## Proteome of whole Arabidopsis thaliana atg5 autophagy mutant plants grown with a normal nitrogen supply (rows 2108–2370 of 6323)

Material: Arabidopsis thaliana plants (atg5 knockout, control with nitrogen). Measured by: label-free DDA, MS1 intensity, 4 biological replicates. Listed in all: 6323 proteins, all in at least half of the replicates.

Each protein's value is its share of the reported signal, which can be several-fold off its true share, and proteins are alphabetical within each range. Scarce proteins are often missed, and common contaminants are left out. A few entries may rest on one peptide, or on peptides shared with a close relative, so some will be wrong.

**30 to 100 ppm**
Malonate--CoA ligase (AAE13) [Q8H151]
Protein ABCI7, chloroplastic (ABCI7) [Q9LQK7]
Iron-sulfur cluster assembly SufBD family protein ABCI8, chloroplastic (ABCI8) [Q9ZS97]
Probable ADP-ribosylation factor GTPase-activating protein AGD9 (AGD9) [Q9FIQ0]
Protein argonaute 4 (AGO4) [Q9ZVD5]
AMP deaminase (AMPD) [O80452]
Allene oxide cyclase 2, chloroplastic (AOC2) [Q9LS02]
Aminopeptidase P2 (APP2) [Q8RY11]
Anthranilate synthase alpha subunit 2, chloroplastic (ASA2) [P32069]
BSD domain-containing protein (At1g03350) [AT1G03350]
Dymeclin (At1g04200) [AT1G04200]
1-aminocyclopropane-1-carboxylate oxidase homolog 3 (At1g06650) [Q8H1S4]
2-oxoadipate dioxygenase/decarboxylase, chloroplastic (At1g07040) [Q9LMJ7]
mRNA-decapping enzyme-like protein (At1g08370) [Q9SJF3]
(thale cress) hypothetical protein (At1g09150) [AT1G09150]
embryo defective 2004 (At1g10510) [AT1G10510]
At1g10590/F20B24_1 (At1g10590) [AT1G10590]
1-aminocyclopropane-1-carboxylate oxidase 3 (At1g12010) [O65378]
(thale cress) hypothetical protein (At1g14340) [AT1G14340]
At1g15730/F7H2_7 (At1g15730) [AT1G15730]
Small ribosomal subunit protein mS29 (At1g16870) [AT1G16870]
AT1G20220.1
At1g24050/T23E23_11 (At1g24050) [AT1G24050]
Probable methyltransferase PMT2 (At1g26850) [B9DFI7]
Probable methyltransferase PMT24 (At1g29470) [Q6NPR7]
Berberine bridge enzyme-like 10 (At1g30720) [Q9SA87]
Polypyrimidine tract-binding protein homolog 3 (At1g43190) [Q6ICX4]
Uncharacterized protein At1g43690 (At1g43690) [AT1G43690]
At1g44820 (At1g44820) [AT1G44820]
ATP synthase subunit epsilon, mitochondrial (At1g51650) [Q96253]
biotin/lipoyl attachment domain containing 2, BCCP-Like Protein 1 (At1g52670) [AT1G52670]
S-adenosyl-L-methionine-dependent methyltransferases superfamily protein (At1g55450) [AT1G55450]
At1g67350 (At1g67350) [AT1G67350]
Transducin family protein / WD-40 repeat family protein (At1g71840) [AT1G71840]
HISTIDINE BIOSYNTHESIS 6B (AT1G71920.6)
Ribulose bisphosphate carboxylase/oxygenase activase, chloroplastic (At1g73110) [AT1G73110]
Eukaryotic translation initiation factor 2A (At1g73180) [AT1G73180]
Carboxyvinyl-carboxyphosphonate phosphorylmutase, chloroplastic (At1g77060) [O49290]
At1g77670 (At1g77670) [AT1G77670]
Nonsense-Mediated mRNA Decay 3 (At2g03820) [AT2G03820]
unknown protein. (At2g21385) [AT2G21385]
GDSL esterase/lipase At2g23540 (At2g23540) [O80470]
Probable transcriptional regulatory protein At2g25830 (At2g25830) [O82314]
RNA-binding glycine-rich protein D2 (At2g33410) [AT2G33410]
Uncharacterized protein At2g34160 (At2g34160) [O22969]
conserved in ciliated species and in the land plants 1 (At2g34560) [AT2G34560]
Uncharacterized protein At2g35450 (At2g35450) [AT2G35450]
MOS4-ASSOCIATED COMPLEX 7, EMBRYO DEFECTIVE 2765 (At2g38770) [AT2G38770]
Appr-1-p processing enzyme family protein (At2g40600) [AT2G40600]
At2g46540/F11C10.23 (At2g46540) [AT2G46540]
ATP synthase E chain (At3g01130) [AT3G01130]
Probable NADH dehydrogenase [ubiquinone] 1 alpha subcomplex subunit 12 (At3g03100) [Q9M9M9]
Putative H/ACA ribonucleoprotein complex subunit 1-like protein 1 (At3g03920) [Q8VZT0]
Diphthine--ammonia ligase (At3g04480) [AT3G04480]
tRNA methyltransferase 4e (AT3G13180.1)
AT3g15090/K15M2_24 (At3g15090) [AT3G15090]
Probable inactive nicotinamidase At3g16190 (At3g16190) [Q93Z51]
embryo defective 1865 (At3g18390) [AT3G18390]
Uncharacterized protein At3g19990 (At3g19990) [AT3G19990]
Metalloenzyme domain-containing protein (At3g30841) [AT3G30841]
HXXXD-type acyl-transferase family protein (At3g50270) [AT3G50270]
At3g52390 (At3g52390) [AT3G52390]
Probable proteasome inhibitor (At3g53970) [Q9M330]
Protein WHAT'S THIS FACTOR 1 homolog, chloroplastic (At4g01037) [A0MFS5]
Inosine triphosphate pyrophosphatase (At4g13720) [Q8L968]
AT4g21110/F7J7_50 (At4g21110) [AT4G21110]
Ribosomal protein L25/Gln-tRNA synthetase, anti-codon-binding domain-containing protein (At4g23620) [AT4G23620]
Uncharacterized protein (At4g23780) [AT4G23780]
Thylakoid lumenal 17.9 kDa protein, chloroplastic (At4g24930) [Q9SW33]
Probable caffeoyl-CoA O-methyltransferase At4g26220 (At4g26220) [Q9C5D7]
Aspartate--tRNA ligase 1, cytoplasmic (At4g26870) [Q8H104]
Xaa-Pro dipeptidase (At4g29490) [AT4G29490]
At4g29690 (At4g29690) [AT4G29690]
Uncharacterized protein At4g31340 (At4g31340) [AT4G31340]
Probable diphthine methyl ester synthase (At4g31790) [O81769]
CDK5RAP1-like protein (At4g36390) [Q8H0V1]
Acetamidase/Formamidase family protein (At4g37550) [AT4G37550]
CRM family member subfamily 4 (AT4G39040.1)
Haloacid dehalogenase-like hydrolase domain-containing protein At4g39970 (At4g39970) [Q680K2]
Uncharacterized protein At5g01010 (At5g01010) [AT5G01010]
Peptidase A1 domain-containing protein (At5g07030) [AT5G07030]
At5g09770 (At5g09770) [AT5G09770]
At5g10460 (At5g10460) [AT5G10460]
Regulator of chromosome condensation (RCC1) family protein (At5g11580) [AT5G11580]
Thioredoxin F2, chloroplastic (At5g16400) [Q9XFH9]
2-alkenal reductase [NAD(P)(+)] (At5g17000) [AT5G17000]
NADH dehydrogenase [ubiquinone] 1 alpha subcomplex subunit 8-B (At5g18800) [Q8LGE7]
(thale cress) hypothetical protein (At5g19140) [AT5G19140]
Transducin/WD40-2 Protien (At5g24710) [AT5G24710]
Mevalonate kinase (At5g27450) [P46086]
ARM repeat superfamily protein (At5g27970) [AT5G27970]
AT5G37420.1
Eukaryotic translation initiation factor 3 subunit J (At5g37475) [AT5G37475]
Uncharacterized protein At5g46420 (At5g46420) [AT5G46420]
Adenylate kinase 2, chloroplastic (At5g47840) [Q9FIJ7]
HXXXD-type acyl-transferase family protein, BRASSINOSTEROID INACTIVATOR2 (AT5G47950.1)
Putative 4-hydroxy-4-methyl-2-oxoglutarate aldolase 3 (At5g56260) [Q9FH13]
E3 ubiquitin-protein ligase listerin (At5g58410) [Q9FGI1]
Nuclear protein-like (At5g64270) [AT5G64270]
Probable protein phosphatase 2C 80 (At5g66720) [Q9LVQ8]
HXXXD-type acyl-transferase family protein (At5g67150) [AT5G67150]
Defensin-like protein 196 (ATTI4) [Q8RYE7]
NEDD8-activating enzyme E1 regulatory subunit AXR1 (AXR1) [P42744]
Beta-amylase 2, chloroplastic (BAM2) [O65258]
Beta-D-glucopyranosyl abscisate beta-glucosidase (BGLU18) [Q9SE50]
Beta-glucosidase 21 (BGLU21) [Q9C525]
Probable beta-D-xylosidase 7 (BXL7) [Q9SGZ5]
CBS domain-containing protein CBSX1, chloroplastic (CBSX1) [O23193]
Copper chaperone for superoxide dismutase, chloroplastic/cytosolic (CCS) [Q9LD47]
KDEL-tailed cysteine endopeptidase CEP2 (CEP2) [Q9STL4]
NADPH-dependent aldehyde reductase 1, chloroplastic (ChlADR1) [Q9FZ42]
Thioredoxin-like protein CITRX, chloroplastic (CITRX) [Q9M7X9]
Protein CLP1 homolog (CLPS3) [Q9SR06]
Probable calcium-binding protein CML14 (CML14) [Q8VZ50]
Probable calcium-binding protein CML20 (CML20) [O82659]
Cytochrome c oxidase subunit 5b-2, mitochondrial (COX5B-2) [Q9SSB8]
10 kDa chaperonin 1, chloroplastic (CPN10-1) [Q9M1C2]
Protein CHLORORESPIRATORY REDUCTION 41, chloroplastic (CRR41) [Q9C685]
Protein CHLORORESPIRATORY REDUCTION 6, chloroplastic (CRR6) [O82258]
Superoxide dismutase [Cu-Zn] 3 (CSD3) [Q9FK60]
COP9 signalosome complex subunit 7 (CSN7) [Q94JU3]
Cold shock protein 1 (CSP1) [O65639]
Cullin-4 (CUL4) [Q8LGH4]
Peptidyl-prolyl cis-trans isomerase CYP28, chloroplastic (CYP28) [O65220]
Peptidyl-prolyl cis-trans isomerase CYP37, chloroplastic (CYP37) [P82869]
Allene oxide synthase, chloroplastic (CYP74A) [Q96242]
Strigolactone esterase D14 (D14) [Q9SQR3]
Delta(3,5)-Delta(2,4)-dienoyl-CoA isomerase, peroxisomal (DCI1) [Q9FHR8]
Protein DJ-1 homolog D (DJ1D) [Q9M8R4]
Dynamin-2B (DRP2B) [Q9LQ55]
YTH domain-containing protein ECT2 (ECT2) [Q9LJE5]
Eukaryotic translation initiation factor isoform 4G-2 (EIF(ISO)4G2) [O82233]
Eukaryotic translation initiation factor 4E-1 (EIF4E1) [O23252]
Leucine--tRNA ligase, chloroplastic/mitochondrial (EMB2369) [Q9XEA0]
Protein EARLY RESPONSIVE TO DEHYDRATION 15 (ERD15) [Q39096]
Protein EXORDIUM-like 4 (EXL4) [Q9FY71]
Fatty alcohol:caffeoyl-CoA acyltransferase (FACT) [Q9FFQ7]
Oxaloacetate tautomerase FAHD1, mitochondrial (FAHD1) [Q93ZE5]
Fructose-bisphosphate aldolase 4, cytosolic (FBA4) [F4KGQ0]
3-ketoacyl-CoA synthase 10 (FDH) [Q570B4]
Fimbrin-5 (FIM5) [Q9FKI0]
Peptidyl-prolyl cis-trans isomerase FKBP15-2 (FKBP15-2) [Q38936]
Peptidyl-prolyl cis-trans isomerase FKBP16-4, chloroplastic (FKBP16-4) [Q9SR70]
Peptidyl-prolyl cis-trans isomerase FKBP19, chloroplastic (FKBP19) [Q9LYR5]
ATP-dependent zinc metalloprotease FTSH 2, chloroplastic (FTSH2) [O80860]
ATP-dependent zinc metalloprotease FTSH 5, chloroplastic (FTSH5) [Q9FH02]
Glutamine--fructose-6-phosphate aminotransferase [isomerizing] 1 (GFAT1) [Q9LIP9]
Heterodimeric geranylgeranyl pyrophosphate synthase large subunit 1, chloroplastic (GGPPS1) [P34802]
Glucuronokinase 1 (GLCAK1) [Q93ZC9]
Inactive GDSL esterase/lipase-like protein 23 (GLL23) [Q8W4H8]
Germin-like protein subfamily 1 member 18 (GLP2A) [P92999]
(DL)-glycerol-3-phosphatase 2 (GPP2) [Q8VZP1]
14-3-3-like protein GF14 omicron (GRF11) [Q9S9Z8]
Glutathione S-transferase U8 (GSTU8) [Q9SR36]
Protein HIGH ARSENIC CONTENT 1, mitochondrial (HAC1) [Q8RUD6]
HIPL1 protein (HIPL1) [Q9SSG3]
Protein HLB1 (HLB1) [Q9FHY8]
Homocysteine S-methyltransferase 2 (HMT-2) [Q9M1W4]
ERAD-associated E3 ubiquitin-protein ligase component HRD3A (HRD3A) [Q9LM25]
Shikimate O-hydroxycinnamoyltransferase (HST) [Q9FI78]
Probable acyl-CoA dehydrogenase IBR3 (IBR3) [Q8RWZ3]
Isocitrate dehydrogenase [NAD] catalytic subunit 6, mitochondrial (IDH6) [Q8LG77]
Indole glucosinolate O-methyltransferase 4 (IGMT4) [Q9LPU8]
DExH-box ATP-dependent RNA helicase DExH15 chloroplastic (ISE2) [B9DFG3]
2-dehydro-3-deoxyphosphooctonate aldolase 2 (KDSA2) [Q6NQL4]
SNF1-related protein kinase catalytic subunit alpha KIN10 (KIN10) [Q38997]
Protein KINESIN LIGHT CHAIN-RELATED 1 (KLCR1) [O81629]
Long chain acyl-CoA synthetase 6, peroxisomal (LACS6) [Q8LPS1]
Long chain acyl-CoA synthetase 9, chloroplastic (LACS9) [Q9CAP8]
Leucine aminopeptidase 3, chloroplastic (LAP3) [Q8RX72]
GTPase LSG1-2 (LSG1-2) [Q9SJF1]
Sm-like protein LSM5 (LSM5) [Q9FKB0]
Non-specific lipid transfer protein GPI-anchored 6 (LTPG6) [F4I082]
Methionine aminopeptidase 2B (MAP2B) [Q56Y85]
Microtubule-associated protein 70-1 (MAP70.1) [Q9C9X0]
Methyl-CpG-binding domain-containing protein 10 (MBD10) [Q9XI36]
Methylcrotonoyl-CoA carboxylase beta chain, mitochondrial (MCCB) [Q9LDD8]
MICOS complex subunit MIC60, mitochondrial (MIC60) [Q9ASV5]
Mitochondrial Rho GTPase 1 (MIRO1) [Q8RXF8]
Transportin MOS14 (MOS14) [Q8GUL2]
Mitochondrial pyruvate carrier 1 (MPC1) [Q949R9]
Magnesium transporter MRS2-11, chloroplastic (MRS2-11) [Q058N4]
WD-40 repeat-containing protein MSI2 (MSI2) [O22468]
Peptide methionine sulfoxide reductase B5 (MSRB5) [Q9ZS91]
Acyl carrier protein 2, mitochondrial (MTACP2) [O80800]
Transcription termination factor MTERF4, chloroplastic (MTERF4) [Q9ZT96]
Protein NCA1 (NCA1) [Q9M2V1]
NifU-like protein 4, mitochondrial (NIFU4) [Q9LIG6]
Nudix hydrolase 7 (NUDT7) [Q9SU14]
Nuclear pore complex protein NUP50A (NUP50A) [Q9C829]
Outer envelope pore protein 16-1, chloroplastic (OEP161) [Q9ZV24]
Pectin acetylesterase 11 (PAE11) [Q9FH82]
Probable plastid-lipid-associated protein 2, chloroplastic (PAP2) [O49629]
Probable plastid-lipid-associated protein 8, chloroplastic (PAP8) [Q941D3]
Putative pentatricopeptide repeat-containing protein At3g23330 (PCMP-H32) [Q9LW63]
Protein disulfide-isomerase 5-2 (PDIL5-2) [Q94F09]
Sister chromatid cohesion protein PDS5 homolog A (PDS5A) [B6EUB3]
Peroxidase 17 (PER17) [Q9SJZ2]
Peroxidase 23 (PER23) [O80912]
Peroxisomal membrane protein 11C (PEX11C) [Q9LQ73]
Prohibitin-1, mitochondrial (PHB1) [O49460]
Phototropin-1 (PHOT1) [O48963]
Aquaporin PIP1-3 (PIP1-3) [Q08733]
Phosphomevalonate kinase, peroxisomal (PMK) [Q9C6T1]
Serine/threonine-protein phosphatase PP2A-1 catalytic subunit (PP2A1) [Q07099]
PsbP domain-containing protein 4, chloroplastic (PPD4) [O49292]
Protein arginine N-methyltransferase 1.1 (PRMT11) [Q9SU94]
Pinoresinol reductase 2 (PRR2) [Q9SVP6]
Ribose-phosphate pyrophosphokinase 1, chloroplastic (PRS1) [Q42581]
Peroxiredoxin-2D (PRXIID) [O22711]
Peroxiredoxin Q, chloroplastic (PRXQ) [Q9LU86]
Photosystem I reaction center subunit VI-2, chloroplastic (PSAH2) [Q9SUI6]
Photosystem II reaction center protein H (psbH) [P56780]
Vesicle-associated protein 1-1 (PVA11) [Q8VZ95]
Quinolinate synthase, chloroplastic (QS) [Q9FGS4]
Ras-related protein RABA4a (RABA4A) [Q9FJN8]
Ras-related protein RABD1 (RABD1) [Q9ZRE2]
Small ribosomal subunit protein RACK1x (RACK1C) [Q9LV28]
RGG repeats nuclear RNA binding protein A (RGGA) [O23523]
DEAD-box ATP-dependent RNA helicase 37 (RH37) [Q84W89]
Large ribosomal subunit protein uL11y (RPL12B) [Q9LFH5]
Large ribosomal subunit protein uL15x (RPL27AC) [P49637]
Large ribosomal subunit protein bL33c (rpl33) [P56796]
Large ribosomal subunit protein bL34c (RPL34) [Q9LP37]
26S proteasome non-ATPase regulatory subunit 3 homolog B (RPN3B) [Q9LQR8]
DNA-directed RNA polymerase subunit beta' (rpoC1) [P56763]
Large ribosomal subunit protein P2w (RPP2D) [Q9LXM8]
Large ribosomal subunit protein P3z (RPP3A) [Q9SVZ6]
Small ribosomal subunit protein bTHXc (RPS31) [O80439]
Glycine-rich RNA-binding protein RZ1A (RZ1A) [Q9LIN3]
Serine carboxypeptidase-like 26 (SCPL26) [Q9ZQQ0]
Serine carboxypeptidase-like 29 (SCPL29) [Q949Q7]
Exocyst complex component SEC5A (SEC5A) [Q8S3U9]
protein SLOW GREEN 1, chloroplastic (SG1) [Q9LS48]
24-methylenesterol C-methyltransferase 2 (SMT2) [Q39227]
SEC12-like protein 2 (STL2P) [Q39221]
Small ubiquitin-related modifier 1 (SUMO1) [P55852]
Syntaxin-122 (SYP122) [Q9SVC2]
Tubulin-folding cofactor D (TFCD) [Q8L5R3]
Probable low-specificity L-threonine aldolase 2 (THA2) [Q9FPH3]
Bifunctional dihydrofolate reductase-thymidylate synthase 1 (THY-1) [Q05762]
Eukaryotic translation initiation factor 3 subunit D (TIF3D1) [P56820]
Translocase of chloroplast 33, chloroplastic (TOC33) [O23680]
TOM1-like protein 3 (TOL3) [Q9LPL6]
tRNA (carboxymethyluridine(34)-5-O)-methyltransferase (TRM9) [Q94A09]
Tryptophan synthase alpha chain (TRPA1) [O22765]
U2 small nuclear ribonucleoprotein A' (U2A') [P43333]
Ureidoglycolate hydrolase (UAH) [Q8VXY9]
Ubiquitin-conjugating enzyme E2 13 (UBC13) [Q42541]
Ubiquitin-conjugating enzyme E2 5 (UBC5) [P42749]
Oligouridylate-binding protein 1A (UBP1A) [Q9SYG4]
Ubiquitin carboxyl-terminal hydrolase 3 (UCH3) [Q8GWE1]
UDP-glycosyltransferase 71B7 (UGT71B7) [Q9LSY5]
UDP-glycosyltransferase 71C5 (UGT71C5) [Q9FE68]
UDP-glycosyltransferase 79B2 (UGT79B2) [Q9T080]
UDP-glycosyltransferase 92A1 (UGT92A1) [Q9LXV0]
Uridine/cytidine kinase UKL1, chloroplastic (UKL2) [Q9LK34]
UDP-glucuronic acid decarboxylase 5 (UXS5) [Q9SN95]
V-type proton ATPase subunit B2 (VHA-B2) [Q9SZN1]
V-type proton ATPase subunit F (VHA-F) [Q9ZQX4]
V-type proton ATPase subunit G2 (VHA-G2) [O82629]
Vacuolar protein sorting-associated protein 53 A (VPS53) [Q0WQF4]
Protein WEAK CHLOROPLAST MOVEMENT UNDER BLUE LIGHT 1 (WEB1) [O48724]